Drosophila melanogaster Brat1 (Integrator complex assembly factor Brat1) [Q9VDE8]

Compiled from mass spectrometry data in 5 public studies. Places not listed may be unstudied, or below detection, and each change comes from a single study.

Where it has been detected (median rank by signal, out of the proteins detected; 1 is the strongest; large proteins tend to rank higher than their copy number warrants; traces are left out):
  preblastoderm embryo extract | #1000 of 2500 (1 study)
  S2R+ cells | #1800 of 4200 (1 study)
  larva | #2800 of 5000 (1 study)
  prepupa | #4100 of 6900 (1 study)

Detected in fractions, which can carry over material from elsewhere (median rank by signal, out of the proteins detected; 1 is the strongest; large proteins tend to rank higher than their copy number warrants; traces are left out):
  S2 cells, lipid droplets | #1000 of 4100 (1 study)

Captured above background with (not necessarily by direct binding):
  anti-GFP pull-downs from salivary glands of third instar Drosophila melanogaster larvae; MIM-Emerald pull-down vs yw control pull-down: 3.8x (n=4)